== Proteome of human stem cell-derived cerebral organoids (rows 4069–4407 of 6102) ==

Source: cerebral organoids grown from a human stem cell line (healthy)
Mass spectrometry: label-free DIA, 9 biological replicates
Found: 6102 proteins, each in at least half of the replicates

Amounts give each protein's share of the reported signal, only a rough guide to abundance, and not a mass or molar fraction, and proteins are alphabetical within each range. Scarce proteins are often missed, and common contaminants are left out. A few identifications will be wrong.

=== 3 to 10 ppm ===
ACAD11, Acyl-CoA dehydrogenase family member 11 [Q709F0]
ACBD7, Acyl-CoA-binding domain-containing protein 7 [Q8N6N7]
ADAMTS1, A disintegrin and metalloproteinase with thrombospondin motifs 1 [Q9UHI8]
ADGB, Androglobin [Q8N7X0]
ADNP, Activity-dependent neuroprotector homeobox protein [Q9H2P0]
AGAP1, Arf-GAP with GTPase, ANK repeat and PH domain-containing protein 1 [Q9UPQ3]
AGGF1, Angiogenic factor with G patch and FHA domains 1 [Q8N302]
AGR3, Anterior gradient protein 3 [Q8TD06]
AHCTF1, Protein ELYS [Q8WYP5]
AKAP8, A-kinase anchor protein 8 [O43823]
ALKBH4, Alpha-ketoglutarate-dependent dioxygenase alkB homolog 4 [Q9NXW9]
ALOX15, Polyunsaturated fatty acid lipoxygenase ALOX15 [P16050]
ANGPTL4, Angiopoietin-related protein 4 [Q9BY76]
AP3S1, AP-3 complex subunit sigma-1 [Q92572]
APOL2, Apolipoprotein L2 [Q9BQE5]
ARHGEF1, Rho guanine nucleotide exchange factor 1 [Q92888]
ARID1B, AT-rich interactive domain-containing protein 1B [Q8NFD5]
ARK2N, Protein ARK2N [Q96B23]
ARL1, ADP-ribosylation factor-like protein 1 [P40616]
ARMC1, Armadillo repeat-containing protein 1 [Q9NVT9]
ASAP2, Arf-GAP with SH3 domain, ANK repeat and PH domain-containing protein 2 [O43150]
ATP2B2, Plasma membrane calcium-transporting ATPase 2 [Q01814]
ATP2B3, Plasma membrane calcium-transporting ATPase 3 [Q16720]
ATP8A1, Phospholipid-transporting ATPase IA [Q9Y2Q0]
ATP9A, Probable phospholipid-transporting ATPase IIA [O75110]
ATPAF1, ATP synthase mitochondrial F1 complex assembly factor 1 [Q5TC12]
BBX, HMG box transcription factor BBX [Q8WY36]
BCAS3, BCAS3 microtubule associated cell migration factor [Q9H6U6]
BCL10, B-cell lymphoma/leukemia 10 [O95999]
BIRC2, Baculoviral IAP repeat-containing protein 2 [Q13490]
BLOC1S4, Biogenesis of lysosome-related organelles complex 1 subunit 4 [Q9NUP1]
BSN, Protein bassoon [Q9UPA5]
BTAF1, TATA-binding protein-associated factor 172 [O14981]
C1S, Complement C1s subcomponent [P09871]
C9orf78, Splicing factor C9orf78 [Q9NZ63]
CAMK1, Calcium/calmodulin-dependent protein kinase type 1 [Q14012]
CAMK4, Calcium/calmodulin-dependent protein kinase type IV [Q16566]
CDKN1B, Cyclin-dependent kinase inhibitor 1B [P46527]
CENPB, Major centromere autoantigen B [P07199]
CENPC, Centromere protein C [Q03188]
CEP112, Centrosomal protein of 112 kDa [Q8N8E3]
CES2, Cocaine esterase [O00748]
CHCHD3, MICOS complex subunit MIC19 [Q9NX63]
CHD4, Chromodomain-helicase-DNA-binding protein 4 [Q14839]
CHGA, Chromogranin-A [P10645]
CHGB, Secretogranin-1 [P05060]
CHKA, Choline kinase alpha [P35790]
CNOT4, CCR4-NOT transcription complex subunit 4 [O95628]
COMMD2, COMM domain-containing protein 2 [Q86X83]
COMMD3, COMM domain-containing protein 3 [Q9UBI1]
COPG2, Coatomer subunit gamma-2 [Q9UBF2]
CSPG4, Chondroitin sulfate proteoglycan 4 [Q6UVK1]
CTTNBP2, Cortactin-binding protein 2 [Q8WZ74]
CYBRD1, Plasma membrane ascorbate-dependent reductase CYBRD1 [Q53TN4]
DAB2, Disabled homolog 2 [P98082]
DCAF16, DDB1- and CUL4-associated factor 16 [Q9NXF7]
DDC, Aromatic-L-amino-acid decarboxylase [P20711]
DDX24, ATP-dependent RNA helicase DDX24 [Q9GZR7]
DDX54, ATP-dependent RNA helicase DDX54 [Q8TDD1]
DGKQ, Diacylglycerol kinase theta [P52824]
DHRS7, Dehydrogenase/reductase SDR family member 7 [Q9Y394]
DHX36, ATP-dependent DNA/RNA helicase DHX36 [Q9H2U1]
DHX8, ATP-dependent RNA helicase DHX8 [Q14562]
DMXL2, DmX-like protein 2 [Q8TDJ6]
DNAJC10, DnaJ homolog subfamily C member 10 [Q8IXB1]
DNM1, Dynamin-1 [Q05193]
DPM1, Dolichol-phosphate mannosyltransferase subunit 1 [O60762]
DRAXIN, Draxin [Q8NBI3]
EFHD1, EF-hand domain-containing protein D1 [Q9BUP0]
EGFL6, Epidermal growth factor-like protein 6 [Q8IUX8]
EGFR, Epidermal growth factor receptor [P00533]
EIF1B/EIF1, Eukaryotic translation initiation factor 1b [O60739]
EIF2B1, Translation initiation factor eIF2B subunit alpha [Q14232]
EIF2D, Eukaryotic translation initiation factor 2D [P41214]
EMC1, ER membrane protein complex subunit 1 [Q8N766]
ENDOG, Endonuclease G, mitochondrial [Q14249]
EPHA4, Ephrin type-A receptor 4 [P54764]
EXOC1, Exocyst complex component 1 [Q9NV70]
EXOC5, Exocyst complex component 5 [O00471]
FAF1, FAS-associated factor 1 [Q9UNN5]
FAF2, FAS-associated factor 2 [Q96CS3]
FAM110B, Protein FAM110B [Q8TC76]
FAM114A2, Protein FAM114A2 [Q9NRY5]
FAM13A, Protein FAM13A [O94988]
FAM168A, Protein FAM168A [Q92567]
FAM98A, Protein FAM98A [Q8NCA5]
FBXO11, F-box only protein 11 [Q86XK2]
FLII, Protein flightless-1 homolog [Q13045]
FMN2, Formin-2 [Q9NZ56]
FMO1, Flavin-containing monooxygenase 1 [Q01740]
FOXRED1, FAD-dependent oxidoreductase domain-containing protein 1 [Q96CU9]
GAK, Cyclin-G-associated kinase [O14976]
GAPVD1, GTPase-activating protein and VPS9 domain-containing protein 1 [Q14C86]
GID8, Glucose-induced degradation protein 8 homolog [Q9NWU2]
GIT2, ARF GTPase-activating protein GIT2 [Q14161]
GJA1, Gap junction alpha-1 protein [P17302]
GLCCI1, Glucocorticoid-induced transcript 1 protein [Q86VQ1]
GNPNAT1, Glucosamine 6-phosphate N-acetyltransferase [Q96EK6]
GOLPH3, Golgi phosphoprotein 3 [Q9H4A6]
GPX7, Glutathione peroxidase 7 [Q96SL4]
GSK3A, Glycogen synthase kinase-3 alpha [P49840]
GTF2A1, Transcription initiation factor IIA subunit 1 [P52655]
HDAC3, Histone deacetylase 3 [O15379]
HERC4, Probable E3 ubiquitin-protein ligase HERC4 [Q5GLZ8]
HIP1R, Huntingtin-interacting protein 1-related protein [O75146]
HNRNPLL, Heterogeneous nuclear ribonucleoprotein L-like [Q8WVV9]
HOGA1, 4-hydroxy-2-oxoglutarate aldolase, mitochondrial [Q86XE5]
HPCAL4, Hippocalcin-like protein 4 [Q9UM19]
HSCB, Iron-sulfur cluster co-chaperone protein HscB [Q8IWL3]
ILVBL, 2-hydroxyacyl-CoA lyase 2 [A1L0T0]
INTS7, Integrator complex subunit 7 [Q9NVH2]
ISM2, Isthmin-2 [Q6H9L7]
JAG1, Protein jagged-1 [P78504]
JAM2, Junctional adhesion molecule B [P57087]
KAT7, Histone acetyltransferase KAT7 [O95251]
KATNB1, Katanin p80 WD40 repeat-containing subunit B1 [Q9BVA0]
KCTD5, BTB/POZ domain-containing protein KCTD5 [Q9NXV2]
KCTD6, BTB/POZ domain-containing protein KCTD6 [Q8NC69]
KDM4A, Lysine-specific demethylase 4A [O75164]
KIFAP3, Kinesin-associated protein 3 [Q92845]
KIN, DNA/RNA-binding protein KIN17 [O60870]
KRAS, GTPase KRas [P01116]
LDAH, Lipid droplet-associated hydrolase [Q9H6V9]
LIMD1, LIM domain-containing protein 1 [Q9UGP4]
LNPEP, Leucyl-cystinyl aminopeptidase [Q9UIQ6]
LRRN1, Leucine-rich repeat neuronal protein 1 [Q6UXK5]
LYRM2, LYR motif-containing protein 2 [Q9NU23]
M6PR, Cation-dependent mannose-6-phosphate receptor [P20645]
MAGI3, Membrane-associated guanylate kinase, WW and PDZ domain-containing protein 3 [Q5TCQ9]
MAOA, Amine oxidase [flavin-containing] A [P21397]
MARK3, MAP/microtubule affinity-regulating kinase 3 [P27448]
MAZ, Myc-associated zinc finger protein [P56270]
MBOAT7, Membrane-bound acylglycerophosphatidylinositol O-acyltransferase MBOAT7 [Q96N66]
MED4, Mediator of RNA polymerase II transcription subunit 4 [Q9NPJ6]
MEGF6, Multiple epidermal growth factor-like domains protein 6 [O75095]
MEST, Mesoderm-specific transcript homolog protein [Q5EB52]
METTL26, Methyltransferase-like 26 [Q96S19]
MFAP4, Microfibril-associated glycoprotein 4 [P55083]
MIX23, Protein MIX23 [Q4VC31]
MLST8, Target of rapamycin complex subunit LST8 [Q9BVC4]
MLYCD, Malonyl-CoA decarboxylase, mitochondrial [O95822]
MMRN2, Multimerin-2 [Q9H8L6]
MORC3, MORC family CW-type zinc finger protein 3 [Q14149]
MPDZ, Multiple PDZ domain protein [O75970]
MPG, DNA-3-methyladenine glycosylase [P29372]
MRPL10, Large ribosomal subunit protein uL10m [Q7Z7H8]
MRPS34, Small ribosomal subunit protein mS34 [P82930]
MRPS7, Small ribosomal subunit protein uS7m [Q9Y2R9]
MRPS9, Small ribosomal subunit protein uS9m [P82933]
MSL1, Male-specific lethal 1 homolog [Q68DK7]
MTA1, Metastasis-associated protein MTA1 [Q13330]
MTFR1L, Mitochondrial fission regulator 1-like [Q9H019]
MTHFD1L, Monofunctional C1-tetrahydrofolate synthase, mitochondrial [Q6UB35]
MTIF3, Translation initiation factor IF-3, mitochondrial [Q9H2K0]
MYO9B, Unconventional myosin-IXb [Q13459]
MYOM1, Myomesin-1 [P52179]
MYPN, Myopalladin [Q86TC9]
NAV3, Neuron navigator 3 [Q8IVL0]
NCEH1, Neutral cholesterol ester hydrolase 1 [Q6PIU2]
NCOA1, Nuclear receptor coactivator 1 [Q15788]
NDE1, Nuclear distribution protein nudE homolog 1 [Q9NXR1]
NDUFAF5, Arginine-hydroxylase NDUFAF5, mitochondrial [Q5TEU4]
NEB, Nebulin [P20929]
NECAB1, N-terminal EF-hand calcium-binding protein 1 [Q8N987]
NEXN, Nexilin [Q0ZGT2]
NFKB1, Nuclear factor NF-kappa-B p105 subunit [P19838]
NGLY1, Peptide-N(4)-(N-acetyl-beta-glucosaminyl)asparagine amidase [Q96IV0]
NIBAN2, Protein Niban 2 [Q96TA1]
NOL6, Nucleolar protein 6 [Q9H6R4]
NOS1AP, Carboxyl-terminal PDZ ligand of neuronal nitric oxide synthase protein [O75052]
NPEPL1, Probable aminopeptidase NPEPL1 [Q8NDH3]
NPM3, Nucleoplasmin-3 [O75607]
NRBP2, Nuclear receptor-binding protein 2 [Q9NSY0]
NSD3, Histone-lysine N-methyltransferase NSD3 [Q9BZ95]
NSDHL, Sterol-4-alpha-carboxylate 3-dehydrogenase, decarboxylating [Q15738]
NUDT19, Acyl-coenzyme A diphosphatase NUDT19 [A8MXV4]
NUP155, Nuclear pore complex protein Nup155 [O75694]
NUP54, Nucleoporin p54 [Q7Z3B4]
NYAP2, Neuronal tyrosine-phosphorylated phosphoinositide-3-kinase adapter 2 [Q9P242]
OBI1, ORC ubiquitin ligase 1 [Q5W0B1]
OBSL1, Obscurin-like protein 1 [O75147]
OGN, Mimecan [P20774]
OSBPL6, Oxysterol-binding protein-related protein 6 [Q9BZF3]
P3H4, Endoplasmic reticulum protein SC65 [Q92791]
PABIR1, PPP2R1A-PPP2R2A-interacting phosphatase regulator 1 [Q96E09]
PABPC3, Polyadenylate-binding protein 3 [Q9H361]
PACSIN3, Protein kinase C and casein kinase substrate in neurons protein 3 [Q9UKS6]
PARN, Poly(A)-specific ribonuclease PARN [O95453]
PARS2, Probable proline--tRNA ligase, mitochondrial [Q7L3T8]
PCDH9, Protocadherin-9 [Q9HC56]
PCDHA4, Protocadherin alpha-4 [Q9UN74]
PCF11, Pre-mRNA cleavage complex 2 protein Pcf11 [O94913]
PCSK1, Neuroendocrine convertase 1 [P29120]
PCYT1A, Choline-phosphate cytidylyltransferase A [P49585]
PDCD10, Programmed cell death protein 10 [Q9BUL8]
PDCL, Phosducin-like protein [Q13371]
PDE3A, cGMP-inhibited 3',5'-cyclic phosphodiesterase 3A [Q14432]
PDLIM2, PDZ and LIM domain protein 2 [Q96JY6]
PFKFB3, 6-phosphofructo-2-kinase/fructose-2,6-bisphosphatase 3 [Q16875]
PHACTR2, Phosphatase and actin regulator 2 [O75167]
PHC2, Polyhomeotic-like protein 2 [Q8IXK0]
PHC3, Polyhomeotic-like protein 3 [Q8NDX5]
PHF20L1, PHD finger protein 20-like protein 1 [A8MW92]
PHF3, PHD finger protein 3 [Q92576]
PIBF1, Progesterone-induced-blocking factor 1 [Q8WXW3]
PITPNB, Phosphatidylinositol transfer protein beta isoform [P48739]
PKIA, cAMP-dependent protein kinase inhibitor alpha [P61925]
PLEKHA1, Pleckstrin homology domain-containing family A member 1 [Q9HB21]
PLEKHF2, Pleckstrin homology domain-containing family F member 2 [Q9H8W4]
PLPPR1, Phospholipid phosphatase-related protein type 1 [Q8TBJ4]
PLSCR3, Phospholipid scramblase 3 [Q9NRY6]
POLR2G, DNA-directed RNA polymerase II subunit RPB7 [P62487]
POLR2H, DNA-directed RNA polymerases I, II, and III subunit RPABC3 [P52434]
POLR2M, DNA-directed RNA polymerase II subunit GRINL1A [P0CAP2]
PPCDC, Phosphopantothenoylcysteine decarboxylase [Q96CD2]
PPP1R13L, RelA-associated inhibitor [Q8WUF5]
PPP1R21, Protein phosphatase 1 regulatory subunit 21 [Q6ZMI0]
PPP1R3D, Protein phosphatase 1 regulatory subunit 3D [O95685]
PPP6R2, Serine/threonine-protein phosphatase 6 regulatory subunit 2 [O75170]
PREB, Guanine nucleotide-exchange factor SEC12 [Q9HCU5]
PREX1, Phosphatidylinositol 3,4,5-trisphosphate-dependent Rac exchanger 1 protein [Q8TCU6]
PROCR, Endothelial protein C receptor [Q9UNN8]
PYCARD, Apoptosis-associated speck-like protein containing a CARD [Q9ULZ3]
RAB33B, Ras-related protein Rab-33B [Q9H082]
RAB3D, Ras-related protein Rab-3D [O95716]
RAB4B, Ras-related protein Rab-4B [P61018]
RABL3, Rab-like protein 3 [Q5HYI8]
RAMAC, RNA guanine-N7 methyltransferase activating subunit [Q9BTL3]
RAP1GAP, Rap1 GTPase-activating protein 1 [P47736]
RARRES1, Retinoic acid receptor responder protein 1 [P49788]
RBCK1, RanBP-type and C3HC4-type zinc finger-containing protein 1 [Q9BYM8]
RBM15B, Putative RNA-binding protein 15B [Q8NDT2]
RCCD1, RCC1 domain-containing protein 1 [A6NED2]
RCHY1, RING finger and CHY zinc finger domain-containing protein 1 [Q96PM5]
RCN3, Reticulocalbin-3 [Q96D15]
RCOR2, REST corepressor 2 [Q8IZ40]
RCVRN, Recoverin [P35243]
REL, Proto-oncogene c-Rel [Q04864]
RIMBP2, RIMS-binding protein 2 [O15034]
RIOX1, Ribosomal oxygenase 1 [Q9H6W3]
RNF13, E3 ubiquitin-protein ligase RNF13 [O43567]
RNF220, E3 ubiquitin-protein ligase RNF220 [Q5VTB9]
RNF31, E3 ubiquitin-protein ligase RNF31 [Q96EP0]
RPS29, Small ribosomal subunit protein uS14 [P62273]
RRAGC, Ras-related GTP-binding protein C [Q9HB90]
RUNDC3A, RUN domain-containing protein 3A [Q59EK9]
SARM1, NAD(+) hydrolase SARM1 [Q6SZW1]
SAT2, Thialysine N-epsilon-acetyltransferase [Q96F10]
SCD5, Stearoyl-CoA desaturase 5 [Q86SK9]
SCPEP1, Retinoid-inducible serine carboxypeptidase [Q9HB40]
SDCCAG8, Serologically defined colon cancer antigen 8 [Q86SQ7]
SDF2L1, Stromal cell-derived factor 2-like protein 1 [Q9HCN8]
SDK1, Protein sidekick-1 [Q7Z5N4]
SEC24D, Protein transport protein Sec24D [O94855]
SELENOF, Selenoprotein F [O60613]
SERGEF, Secretion-regulating guanine nucleotide exchange factor [Q9UGK8]
SERPINB9, Serpin B9 [P50453]
SFXN3, Sideroflexin-3 [Q9BWM7]
SH3GL3, Endophilin-A3 [Q99963]
SH3PXD2A, SH3 and PX domain-containing protein 2A [Q5TCZ1]
SHARPIN, Sharpin [Q9H0F6]
SIPA1, Signal-induced proliferation-associated protein 1 [Q96FS4]
SLC16A1, Monocarboxylate transporter 1 [P53985]
SLC25A12, Electrogenic aspartate/glutamate antiporter SLC25A12, mitochondrial [O75746]
SLC25A24, Mitochondrial adenyl nucleotide antiporter SLC25A24 [Q6NUK1]
SLC30A1, Proton-coupled zinc antiporter SLC30A1 [Q9Y6M5]
SLC8A1, Sodium/calcium exchanger 1 [P32418]
SMARCA2, SWI/SNF-related matrix-associated actin-dependent regulator of chromatin subfamily A member 2 [P51531]
SMN1, Survival motor neuron protein [Q16637]
SRGAP3, SLIT-ROBO Rho GTPase-activating protein 3 [O43295]
SRXN1, Sulfiredoxin-1 [Q9BYN0]
SSR1, Translocon-associated protein subunit alpha [P43307]
STK11, Serine/threonine-protein kinase STK11 [Q15831]
STK11IP, Serine/threonine-protein kinase 11-interacting protein [Q8N1F8]
STK24, Serine/threonine-protein kinase 24 [Q9Y6E0]
STT3A, Dolichyl-diphosphooligosaccharide--protein glycosyltransferase subunit STT3A [P46977]
STX1A, Syntaxin-1A [Q16623]
STX4, Syntaxin-4 [Q12846]
STXBP5, Syntaxin-binding protein 5 [Q5T5C0]
STXBP6, Syntaxin-binding protein 6 [Q8NFX7]
SUGP2, SURP and G-patch domain-containing protein 2 [Q8IX01]
SULT1A1, Sulfotransferase 1A1 [P50225]
SUMO2, Small ubiquitin-related modifier 2 [P61956]
SUPT4H1, Transcription elongation factor SPT4 [P63272]
TAF7, Transcription initiation factor TFIID subunit 7 [Q15545]
TAOK1, Serine/threonine-protein kinase TAO1 [Q7L7X3]
TAX1BP3, Tax1-binding protein 3 [O14907]
TBCD, Tubulin-specific chaperone D [Q9BTW9]
TBL2, Transducin beta-like protein 2 [Q9Y4P3]
TCF12, Transcription factor 12 [Q99081]
TCF25, Ribosome quality control complex subunit TCF25 [Q9BQ70]
TDRKH, Tudor and KH domain-containing protein [Q9Y2W6]
TECPR1, Tectonin beta-propeller repeat-containing protein 1 [Q7Z6L1]
TM9SF4, Transmembrane 9 superfamily member 4 [Q92544]
TMED10, Transmembrane emp24 domain-containing protein 10 [P49755]
TMEFF2, Tomoregulin-2 [Q9UIK5]
TMEM109, Voltage-gated monoatomic cation channel TMEM109 [Q9BVC6]
TMEM123, Porimin [Q8N131]
TMEM163, Transmembrane protein 163 [Q8TC26]
TNXB, Tenascin-X [P22105]
TOP3B, DNA topoisomerase 3-beta-1 [O95985]
TPMT, Thiopurine S-methyltransferase [P51580]
TRAPPC5, Trafficking protein particle complex subunit 5 [Q8IUR0]
TRMT61B, tRNA (adenine(58)-N(1))-methyltransferase, mitochondrial [Q9BVS5]
TSC2, Tuberin [P49815]
TTC19, Tetratricopeptide repeat protein 19, mitochondrial [Q6DKK2]
TUSC2, Tumor suppressor candidate 2 [O75896]
TXNIP, Thioredoxin-interacting protein [Q9H3M7]
U2SURP, U2 snRNP-associated SURP motif-containing protein [O15042]
UBE2H, Ubiquitin-conjugating enzyme E2 H [P62256]
UBE4A, Ubiquitin conjugation factor E4 A [Q14139]
UBR4, E3 ubiquitin-protein ligase UBR4 [Q5T4S7]
UBXN6, UBX domain-containing protein 6 [Q9BZV1]
UFSP2, Ufm1-specific protease 2 [Q9NUQ7]
UQCC2, Ubiquinol-cytochrome c reductase complex assembly factor 2 [Q9BRT2]
USP9X, Ubiquitin carboxyl-terminal hydrolase 9X [Q93008]
UTRN, Utrophin [P46939]
VEZF1, Vascular endothelial zinc finger 1 [Q14119]
VMAC, Vimentin-type intermediate filament-associated coiled-coil protein [Q2NL98]
VPS28, Vacuolar protein sorting-associated protein 28 homolog [Q9UK41]
VSTM2L, V-set and transmembrane domain-containing protein 2-like protein [Q96N03]
WDR11, WD repeat-containing protein 11 [Q9BZH6]
WDR6, tRNA (34-2'-O)-methyltransferase regulator WDR6 [Q9NNW5]
WDTC1, WD and tetratricopeptide repeats protein 1 [Q8N5D0]
WLS, Protein wntless homolog [Q5T9L3]
WSCD1, Sialate:O-sulfotransferase 1 [Q658N2]
WWC1, Protein KIBRA [Q8IX03]
XPO7, Exportin-7 [Q9UIA9]
ZFAND1, AN1-type zinc finger protein 1 [Q8TCF1]
ZFAND5, AN1-type zinc finger protein 5 [O76080]
ZFPL1, Zinc finger protein-like 1 [O95159]
ZFYVE26, Zinc finger FYVE domain-containing protein 26 [Q68DK2]
ZHX3, Zinc fingers and homeoboxes protein 3 [Q9H4I2]
ZNF143, Zinc finger protein 143 [P52747]
ZNF384, Zinc finger protein 384 [Q8TF68]
ZNF536, Zinc finger protein 536 [O15090]
ZNF768, Zinc finger protein 768 [Q9H5H4]
ZNF830, Zinc finger protein 830 [Q96NB3]
ZYG11B, Protein zyg-11 homolog B [Q9C0D3]